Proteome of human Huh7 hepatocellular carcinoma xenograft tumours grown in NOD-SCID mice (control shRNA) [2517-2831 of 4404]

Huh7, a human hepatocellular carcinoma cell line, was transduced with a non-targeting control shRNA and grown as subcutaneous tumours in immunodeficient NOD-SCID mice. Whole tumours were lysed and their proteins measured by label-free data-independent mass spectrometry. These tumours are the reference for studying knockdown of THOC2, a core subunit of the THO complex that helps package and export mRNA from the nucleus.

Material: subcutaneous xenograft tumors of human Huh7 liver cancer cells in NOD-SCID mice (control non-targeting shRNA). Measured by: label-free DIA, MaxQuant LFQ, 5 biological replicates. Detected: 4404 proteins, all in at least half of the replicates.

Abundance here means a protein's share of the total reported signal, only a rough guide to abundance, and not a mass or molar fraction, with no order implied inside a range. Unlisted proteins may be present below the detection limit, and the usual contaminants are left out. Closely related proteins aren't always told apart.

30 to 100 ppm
AAAS (Aladin) [Q9NRG9]; AAMDC (Mth938 domain-containing protein) [Q9H7C9]; AAMP (Angio-associated migratory cell protein) [Q13685]; ABCD3 (ATP-binding cassette sub-family D member 3) [P28288]; ABI1 (Abl interactor 1) [Q8IZP0]; ACADS (Short-chain specific acyl-CoA dehydrogenase, mitochondrial) [P16219]; ACOX1 (Peroxisomal acyl-coenzyme A oxidase 1) [Q15067]; ACSL1 (Long-chain-fatty-acid--CoA ligase 1) [P33121]; ACTC1 (Actin, alpha cardiac muscle 1) [P68032]; ACTN3 (Alpha-actinin-3) [Q08043]; AGA (N(4)-(beta-N-acetylglucosaminyl)-L-asparaginase) [P20933]; AKAP8L (A-kinase anchor protein 8-like) [Q9ULX6]; ALDH16A1 (Aldehyde dehydrogenase family 16 member A1) [Q8IZ83]; ALKBH5 (RNA demethylase ALKBH5) [Q6P6C2]; APOE (Apolipoprotein E) [P02649]; APOO (MICOS complex subunit MIC26) [Q9BUR5]; ARG1 (Arginase-1) [P05089]; ARG2 (Arginase-2, mitochondrial) [P78540]; ARHGAP35 (Rho GTPase-activating protein 35) [Q9NRY4]; ARHGEF2 (Rho guanine nucleotide exchange factor 2) [Q92974]; ARID1A (AT-rich interactive domain-containing protein 1A) [O14497].
ARL2BP (ADP-ribosylation factor-like protein 2-binding protein) [Q9Y2Y0]; ARMC1 (Armadillo repeat-containing protein 1) [Q9NVT9]; ASS1 (Argininosuccinate synthase) [P00966]; ATAD1 (Outer mitochondrial transmembrane helix translocase) [Q8NBU5]; ATP6V1D (V-type proton ATPase subunit D) [Q9Y5K8]; BAG2 (BAG family molecular chaperone regulator 2) [O95816]; BCAT1 (Branched-chain-amino-acid aminotransferase, cytosolic) [P54687]; BCKDHA (2-oxoisovalerate dehydrogenase subunit alpha, mitochondrial) [P12694]; BCKDK (Branched-chain alpha-ketoacid dehydrogenase kinase) [O14874]; BCS1L (Mitochondrial chaperone BCS1) [Q9Y276]; BDH2 (Dehydrogenase/reductase SDR family member 6) [Q9BUT1]; BLOC1S2 (Biogenesis of lysosome-related organelles complex 1 subunit 2) [Q6QNY1]; BOLA1 (BolA-like protein 1) [Q9Y3E2]; BRAT1 (Integrator complex assembly factor BRAT1) [Q6PJG6]; BRI3BP (BRI3-binding protein) [Q8WY22]; BUD23 (18S rRNA (guanine-N(7))-methyltransferase) [O43709]; CAMK1 (Calcium/calmodulin-dependent protein kinase type 1) [Q14012]; CASP3 (Caspase-3) [P42574]; CCDC43 (Coiled-coil domain-containing protein 43) [Q96MW1]; CDC123 (Translation initiation factor eIF2 assembly protein) [O75794]; CDIPT (CDP-diacylglycerol--inositol 3-phosphatidyltransferase) [O14735].
CGGBP1 (CGG triplet repeat-binding protein 1) [Q9UFW8]; CHCHD5 (Coiled-coil-helix-coiled-coil-helix domain-containing protein 5) [Q9BSY4]; CHCHD6 (MICOS complex subunit MIC25) [Q9BRQ6]; CHP1 (Calcineurin B homologous protein 1) [Q99653]; CHRAC1 (Chromatin accessibility complex protein 1) [Q9NRG0]; CIAO1 (Probable cytosolic iron-sulfur protein assembly protein CIAO1) [O76071]; CIAO2B (Cytosolic iron-sulfur assembly component 2B) [Q9Y3D0]; CLU (Clusterin) [P10909]; CMAS (N-acylneuraminate cytidylyltransferase) [Q8NFW8]; CNPY3 (Protein canopy homolog 3) [Q9BT09]; COG4 (Conserved oligomeric Golgi complex subunit 4) [Q9H9E3]; COG8 (Conserved oligomeric Golgi complex subunit 8) [Q96MW5]; COMMD3 (COMM domain-containing protein 3) [Q9UBI1]; COMMD4 (COMM domain-containing protein 4) [Q9H0A8]; COPS7A (COP9 signalosome complex subunit 7a) [Q9UBW8]; COPS9 (COP9 signalosome complex subunit 9) [Q8WXC6]; CORO7 (Coronin-7) [P57737]; COX15 (Heme A synthase COX15) [Q7KZN9]; CPSF2 (Cleavage and polyadenylation specificity factor subunit 2) [Q9P2I0]; CRLF3 (Cytokine receptor-like factor 3) [Q8IUI8]; CTNNA2 (Catenin alpha-2) [P26232].
CUL2 (Cullin-2) [Q13617]; CXADR (Coxsackievirus and adenovirus receptor) [P78310]; DBT (Lipoamide acyltransferase component of branched-chain alpha-keto acid dehydrogenase complex, mitochondrial) [P11182]; DCAKD (Dephospho-CoA kinase domain-containing protein) [Q8WVC6]; DCP1A (mRNA-decapping enzyme 1A) [Q9NPI6]; DCTN4 (Dynactin subunit 4) [Q9UJW0]; DCUN1D5 (DCN1-like protein 5) [Q9BTE7]; DDX41 (Probable ATP-dependent RNA helicase DDX41) [Q9UJV9]; DDX50 (ATP-dependent RNA helicase DDX50) [Q9BQ39]; DDX54 (ATP-dependent RNA helicase DDX54) [Q8TDD1]; DHRS1 (Dehydrogenase/reductase SDR family member 1) [Q96LJ7]; DHRS4 (Dehydrogenase/reductase SDR family member 4) [Q9BTZ2]; DNAJC17 (DnaJ homolog subfamily C member 17) [Q9NVM6]; DNAJC2 (DnaJ homolog subfamily C member 2) [Q99543]; DOHH (Deoxyhypusine hydroxylase) [Q9BU89]; DRG2 (Developmentally-regulated GTP-binding protein 2) [P55039]; DYNC1LI2 (Cytoplasmic dynein 1 light intermediate chain 2) [O43237]; ECE1 (Endothelin-converting enzyme 1) [P42892]; ECHDC1 (Ethylmalonyl-CoA decarboxylase) [Q9NTX5]; EGFR (Epidermal growth factor receptor) [P00533]; EGLN1 (Egl nine homolog 1) [Q9GZT9].
EHMT2 (Histone-lysine N-methyltransferase EHMT2) [Q96KQ7]; EIF2B2 (Translation initiation factor eIF2B subunit beta) [P49770]; EIF4E2 (Eukaryotic translation initiation factor 4E type 2) [O60573]; ELP3 (Elongator complex protein 3) [Q9H9T3]; ERLIN1 (Erlin-1) [O75477]; FADD (FAS-associated death domain protein) [Q13158]; FAM114A2 (Protein FAM114A2) [Q9NRY5]; FAM120A (Constitutive coactivator of PPAR-gamma-like protein 1) [Q9NZB2]; FAM98A (Protein FAM98A) [Q8NCA5]; FDFT1 (Squalene synthase) [P37268]; FLII (Protein flightless-1 homolog) [Q13045]; FLOT1 (Flotillin-1) [O75955]; FLYWCH2 (FLYWCH family member 2) [Q96CP2]; FN3KRP (Ketosamine-3-kinase) [Q9HA64]; FOXK1 (Forkhead box protein K1) [P85037]; FTO (Alpha-ketoglutarate-dependent dioxygenase FTO) [Q9C0B1]; GADD45GIP1 (Large ribosomal subunit protein mL64) [Q8TAE8]; GAK (Cyclin-G-associated kinase) [O14976]; GALM (Galactose mutarotase) [Q96C23]; GATD1 (Glutamine amidotransferase-like class 1 domain-containing protein 1) [Q8NB37]; GCLM (Glutamate--cysteine ligase regulatory subunit) [P48507].
GEMIN2 (Gem-associated protein 2) [O14893]; GEMIN6 (Gem-associated protein 6) [Q8WXD5]; GEMIN7 (Gem-associated protein 7) [Q9H840]; GLTP (Glycolipid transfer protein) [Q9NZD2]; GMPPA (Mannose-1-phosphate guanylyltransferase regulatory subunit alpha) [Q96IJ6]; GMPR2 (GMP reductase 2) [Q9P2T1]; GNA11 (Guanine nucleotide-binding protein subunit alpha-11) [P29992]; GOLGA3 (Golgin subfamily A member 3) [Q08378]; GOLT1B (Vesicle transport protein GOT1B) [Q9Y3E0]; GPC4 (Glypican-4) [O75487]; GPHN (Gephyrin) [Q9NQX3]; GPN1 (GPN-loop GTPase 1) [Q9HCN4]; GPX3 (Glutathione peroxidase 3) [P22352]; GSK3B (Glycogen synthase kinase-3 beta) [P49841]; GTF2A1 (Transcription initiation factor IIA subunit 1) [P52655]; GTF3C2 (General transcription factor 3C polypeptide 2) [Q8WUA4]; GTF3C4 (General transcription factor 3C polypeptide 4) [Q9UKN8]; GTPBP3 (5-taurinomethyluridine-[tRNA] synthase subunit GTPB3, mitochondrial) [Q969Y2]; HACL1 (2-hydroxyacyl-CoA lyase 1) [Q9UJ83]; HDHD2 (Haloacid dehalogenase-like hydrolase domain-containing protein 2) [Q9H0R4]; HECTD1 (E3 ubiquitin-protein ligase HECTD1) [Q9ULT8].
HEXIM1 (Protein HEXIM1) [O94992]; HMG20A (High mobility group protein 20A) [Q9NP66]; HNRNPLL (Heterogeneous nuclear ribonucleoprotein L-like) [Q8WVV9]; HSD17B11 (Estradiol 17-beta-dehydrogenase 11) [Q8NBQ5]; HSPG2 (Basement membrane-specific heparan sulfate proteoglycan core protein) [P98160]; HTT (Huntingtin) [P42858]; IBA57 (Iron-sulfur cluster assembly factor IBA57, mitochondrial) [Q5T440]; IER3IP1 (Immediate early response 3-interacting protein 1) [Q9Y5U9]; IFI30 (Gamma-interferon-inducible lysosomal thiol reductase) [P13284]; IGBP1 (Immunoglobulin-binding protein 1) [P78318]; INTS9 (Integrator complex subunit 9) [Q9NV88]; ISCA2 (Iron-sulfur cluster assembly 2 homolog, mitochondrial) [Q86U28]; ITGB2 (Integrin beta-2) [P05107]; ITIH3 (Inter-alpha-trypsin inhibitor heavy chain H3) [Q06033]; IVD (Isovaleryl-CoA dehydrogenase, mitochondrial) [P26440]; KIF11 (Kinesin-like protein KIF11) [P52732]; KIFBP (KIF-binding protein) [Q96EK5]; KLC1 (Kinesin light chain 1) [Q07866]; KLC4 (Kinesin light chain 4) [Q9NSK0]; LACTB2 (Endoribonuclease LACTB2) [Q53H82]; LAMTOR2 (Ragulator complex protein LAMTOR2) [Q9Y2Q5].
LANCL1 (Glutathione S-transferase LANCL1) [O43813]; LARS2 (Leucine--tRNA ligase, mitochondrial) [Q15031]; LAS1L (Ribosomal biogenesis protein LAS1L) [Q9Y4W2]; LDB3 (LIM domain-binding protein 3) [O75112]; LEO1 (RNA polymerase-associated protein LEO1) [Q8WVC0]; LIG1 (DNA ligase 1) [P18858]; LIMS1 (LIM and senescent cell antigen-like-containing domain protein 1) [P48059]; LNPEP (Leucyl-cystinyl aminopeptidase) [Q9UIQ6]; LPCAT1 (Lysophosphatidylcholine acyltransferase 1) [Q8NF37]; LYN (Tyrosine-protein kinase Lyn) [P07948]; MAPK14 (Mitogen-activated protein kinase 14) [Q16539]; MED4 (Mediator of RNA polymerase II transcription subunit 4) [Q9NPJ6]; METTL2A (tRNA N(3)-cytidine methyltransferase METTL2A) [Q96IZ6]; MFF (Mitochondrial fission factor) [Q9GZY8]; MIER1 (Mesoderm induction early response protein 1) [Q8N108]; MORF4L1 (Mortality factor 4-like protein 1) [Q9UBU8]; MRGBP (MRG/MORF4L-binding protein) [Q9NV56]; MRPL1 (Large ribosomal subunit protein uL1m) [Q9BYD6]; MRPL11 (Large ribosomal subunit protein uL11m) [Q9Y3B7]; MRPL19 (Large ribosomal subunit protein bL19m) [P49406]; MRPL23 (Large ribosomal subunit protein uL23m) [Q16540].
MRPL27 (Large ribosomal subunit protein bL27m) [Q9P0M9]; MRPL3 (Large ribosomal subunit protein uL3m) [P09001]; MRPL37 (Large ribosomal subunit protein mL37) [Q9BZE1]; MRPL44 (Large ribosomal subunit protein mL44) [Q9H9J2]; MRPL53 (Large ribosomal subunit protein mL53) [Q96EL3]; MSH3 (DNA mismatch repair protein Msh3) [P20585]; MTCH1 (Mitochondrial carrier homolog 1) [Q9NZJ7]; MVD (Diphosphomevalonate decarboxylase) [P53602]; MYO1E (Unconventional myosin-Ie) [Q12965]; MYOZ1 (Myozenin-1) [Q9NP98]; NARS2 (Asparaginyl-tRNA synthetase) [Q96I59]; NCAM1 (Neural cell adhesion molecule 1) [P13591]; NCDN (Neurochondrin) [Q9UBB6]; NCKAP1 (Nck-associated protein 1) [Q9Y2A7]; NDRG2 (Protein NDRG2) [Q9UN36]; NDUFA3 (NADH dehydrogenase [ubiquinone] 1 alpha subcomplex subunit 3) [O95167]; NDUFV3 (NADH dehydrogenase [ubiquinone] flavoprotein 3, mitochondrial) [P56181]; NECAP1 (Adaptin ear-binding coat-associated protein 1) [Q8NC96]; NECAP2 (Adaptin ear-binding coat-associated protein 2) [Q9NVZ3]; NELFA (Negative elongation factor A) [Q9H3P2]; NELFB (Negative elongation factor B) [Q8WX92].
NFS1 (Cysteine desulfurase) [Q9Y697]; NISCH (Nischarin) [Q9Y2I1]; NLE1 (Notchless protein homolog 1) [Q9NVX2]; NMD3 (60S ribosomal export protein NMD3) [Q96D46]; NME4 (Nucleoside diphosphate kinase, mitochondrial) [O00746]; NOSIP (Nitric oxide synthase-interacting protein) [Q9Y314]; NRBP1 (Nuclear receptor-binding protein) [Q9UHY1]; NRDC (Nardilysin) [O43847]; NT5C (5'(3')-deoxyribonucleotidase, cytosolic type) [Q8TCD5]; NT5C2 (Cytosolic purine 5'-nucleotidase) [P49902]; NUBP1 (Cytosolic Fe-S cluster assembly factor NUBP1) [P53384]; NUDT15 (Nucleotide triphosphate diphosphatase NUDT15) [Q9NV35]; OGA (Protein O-GlcNAcase) [O60502]; OGT (UDP-N-acetylglucosamine--peptide N-acetylglucosaminyltransferase 110 kDa subunit) [O15294]; OPA1 (Dynamin-like GTPase OPA1, mitochondrial) [O60313]; OSBPL8 (Oxysterol-binding protein-related protein 8) [Q9BZF1]; OXA1L (Mitochondrial inner membrane protein OXA1L) [Q15070]; P4HA2 (Prolyl 4-hydroxylase subunit alpha-2) [O15460]; PAF1 (RNA polymerase II-associated factor 1 homolog) [Q8N7H5]; PALLD (Palladin) [Q8WX93]; PAPOLA (Poly(A) polymerase alpha) [P51003].
PAPSS2 (Bifunctional 3'-phosphoadenosine 5'-phosphosulfate synthase 2) [O95340]; PCYT2 (Ethanolamine-phosphate cytidylyltransferase) [Q99447]; PDCL3 (Phosducin-like protein 3) [Q9H2J4]; PDS5A (Sister chromatid cohesion protein PDS5 homolog A) [Q29RF7]; PDXP (Chronophin) [Q96GD0]; PHAX (Phosphorylated adapter RNA export protein) [Q9H814]; PIR (Pirin) [O00625]; PKN2 (Serine/threonine-protein kinase N2) [Q16513]; PLAA (Phospholipase A-2-activating protein) [Q9Y263]; PLCG1 (1-phosphatidylinositol 4,5-bisphosphate phosphodiesterase gamma-1) [P19174]; PLS1 (Plastin-1) [Q14651]; POGZ (Pogo transposable element with ZNF domain) [Q7Z3K3]; POLD2 (DNA polymerase delta subunit 2) [P49005]; POLR1G (DNA-directed RNA polymerase I subunit RPA34) [O15446]; POLR2J/POLR2J3/POLR2J2 (DNA-directed RNA polymerase II subunit RPB11-a) [P52435]; POM121C (Nuclear envelope pore membrane protein POM 121C) [A8CG34]; POP7 (Ribonuclease P protein subunit p20) [O75817]; PPIG (Peptidyl-prolyl cis-trans isomerase G) [Q13427]; PRCC (Proline-rich protein PRCC) [Q92733]; PRCP (Lysosomal Pro-X carboxypeptidase) [P42785]; PRIM2 (DNA primase large subunit) [P49643].
PRP4K (Serine/threonine-protein kinase PRP4 homolog) [Q13523]; PSME3IP1 (PSME3-interacting protein) [Q9GZU8]; PSMG4 (Proteasome assembly chaperone 4) [Q5JS54]; PTGFRN (Prostaglandin F2 receptor negative regulator) [Q9P2B2]; PTPN23 (Tyrosine-protein phosphatase non-receptor type 23) [Q9H3S7]; PUM1 (Pumilio homolog 1) [Q14671]; QNG1 (Queuosine 5'-phosphate N-glycosylase/hydrolase) [Q5T6V5]; QTRT2 (Queuine tRNA-ribosyltransferase accessory subunit 2) [Q9H974]; RAB11FIP1 (Rab11 family-interacting protein 1) [Q6WKZ4]; RAB3GAP1 (Rab3 GTPase-activating protein catalytic subunit) [Q15042]; RAD21 (Double-strand-break repair protein rad21 homolog) [O60216]; RANBP9 (Ran-binding protein 9) [Q96S59]; RAP2B (Ras-related protein Rap-2b) [P61225]; RBM12B (RNA-binding protein 12B) [Q8IXT5]; RHOT2 (Mitochondrial Rho GTPase 2) [Q8IXI1]; RIMOC1 (RAB7A-interacting MON1-CCZ1 complex subunit 1) [A6NDU8]; RMDN1 (Regulator of microtubule dynamics protein 1) [Q96DB5]; RNF20 (E3 ubiquitin-protein ligase BRE1A) [Q5VTR2]; RPAP2 (Putative RNA polymerase II subunit B1 CTD phosphatase RPAP2) [Q8IXW5]; RPAP3 (RNA polymerase II-associated protein 3) [Q9H6T3]; RRP7A (Ribosomal RNA-processing protein 7 homolog A) [Q9Y3A4].
RTCA (RNA 3'-terminal phosphate cyclase) [O00442]; RTN2 (Reticulon-2) [O75298]; RUFY1 (RUN and FYVE domain-containing protein 1) [Q96T51]; SAAL1 (Protein SAAL1) [Q96ER3]; SAP30BP (SAP30-binding protein) [Q9UHR5]; SARS2 (Serine--tRNA ligase, mitochondrial) [Q9NP81]; SDF4 (45 kDa calcium-binding protein) [Q9BRK5]; SEC24A (Protein transport protein Sec24A) [O95486]; SEC24B (Protein transport protein Sec24B) [O95487]; SELENOF (Selenoprotein F) [O60613]; SEPTIN8 (Septin-8) [Q92599]; SIAE (Sialate O-acetylesterase) [Q9HAT2]; SIN3A (Paired amphipathic helix protein Sin3a) [Q96ST3]; SLC12A2 (Solute carrier family 12 member 2) [P55011]; SLC4A1 (Band 3 anion transport protein) [P02730]; SLC6A15 (Sodium-dependent neutral amino acid transporter B(0)AT2) [Q9H2J7]; SLTM (SAFB-like transcription modulator) [Q9NWH9]; SMARCC2 (SWI/SNF complex subunit SMARCC2) [Q8TAQ2]; SMCHD1 (Structural maintenance of chromosomes flexible hinge domain-containing protein 1) [A6NHR9]; SNX1 (Sorting nexin-1) [Q13596]; SPARC (SPARC) [P09486].
SPRYD4 (SPRY domain-containing protein 4) [Q8WW59]; SQSTM1 (Sequestosome-1) [Q13501]; STEAP3 (Metalloreductase STEAP3) [Q658P3]; STRN4 (Striatin-4) [Q9NRL3]; SULT1A1/SULT1A2 (Sulfotransferase 1A1) [P50225]; SUPT6H (Transcription elongation factor SPT6) [Q7KZ85]; SYNGR2 (Synaptogyrin-2) [O43760]; TARBP1 (tRNA (guanosine(18)-2'-O)-methyltransferase TARBP1) [Q13395]; TBC1D10B (TBC1 domain family member 10B) [Q4KMP7]; TBC1D23 (TBC1 domain family member 23) [Q9NUY8]; TGFBI (Transforming growth factor-beta-induced protein ig-h3) [Q15582]; TGOLN2 (Trans-Golgi network integral membrane protein 2) [O43493]; THOC5 (THO complex subunit 5) [Q13769]; THUMPD3 (tRNA (guanine(6)-N(2))-methyltransferase THUMP3) [Q9BV44]; TIGAR (Fructose-2,6-bisphosphatase TIGAR) [Q9NQ88]; TIMM17B (Mitochondrial import inner membrane translocase subunit Tim17-B) [O60830]; TJP2 (Tight junction protein 2) [Q9UDY2]; TMED1 (Transmembrane emp24 domain-containing protein 1) [Q13445]; TMEM70 (Transmembrane protein 70, mitochondrial) [Q9BUB7]; TMT1A (Thiol S-methyltransferase TMT1A) [Q9H8H3]; TOX4 (TOX high mobility group box family member 4) [O94842].
TRMT1 (tRNA (guanine(26)-N(2))-dimethyltransferase) [Q9NXH9]; TRMT11 (tRNA (guanine(10)-N(2))-methyltransferase TRMT11) [Q7Z4G4]; TRMT6 (tRNA (adenine(58)-N(1))-methyltransferase non-catalytic subunit TRM6) [Q9UJA5]; TSR2 (Pre-rRNA-processing protein TSR2 homolog) [Q969E8]; UBE2R2 (Ubiquitin-conjugating enzyme E2 R2) [Q712K3]; UPF3B (Regulator of nonsense transcripts 3B) [Q9BZI7]; USP24 (Ubiquitin carboxyl-terminal hydrolase 24) [Q9UPU5]; UTP3 (Something about silencing protein 10) [Q9NQZ2]; UTP6 (U3 small nucleolar RNA-associated protein 6 homolog) [Q9NYH9]; VASP (Vasodilator-stimulated phosphoprotein) [P50552]; VPS35L (VPS35 endosomal protein-sorting factor-like) [Q7Z3J2]; WDR44 (WD repeat-containing protein 44) [Q5JSH3]; WRNIP1 (ATPase WRNIP1) [Q96S55]; WTAP (Pre-mRNA-splicing regulator WTAP) [Q15007]; XPO7 (Exportin-7) [Q9UIA9]; XRCC4 (DNA repair protein XRCC4) [Q13426]; YLPM1 (YLP motif-containing protein 1) [P49750]; YME1L1 (ATP-dependent zinc metalloprotease YME1L1) [Q96TA2]; ZC3HAV1L (Zinc finger CCCH-type antiviral protein 1-like) [Q96H79]; ZCCHC8 (Zinc finger CCHC domain-containing protein 8) [Q6NZY4]; ZNF638 (Zinc finger protein 638) [Q14966].